Title: H16_A1592 – Hypothetical membrane spanning protein, Cupriavidus necator

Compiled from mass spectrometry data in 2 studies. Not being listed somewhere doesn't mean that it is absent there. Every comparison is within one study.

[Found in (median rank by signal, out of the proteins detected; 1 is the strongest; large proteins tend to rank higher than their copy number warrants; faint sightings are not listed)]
cultured cells; rank 590 of 3100 (2 studies, 300 to 880)

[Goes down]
dilution rate 0.25 per h vs 0.05 per h, both fructose-limited [Cupriavidus necator H16 cells from substrate-limited chemostats]: 4.5× (n=4)
dilution rate 0.25 per h vs 0.05 per h, both formate-limited [Cupriavidus necator H16 cells from substrate-limited chemostats]: 2.6× (n=4)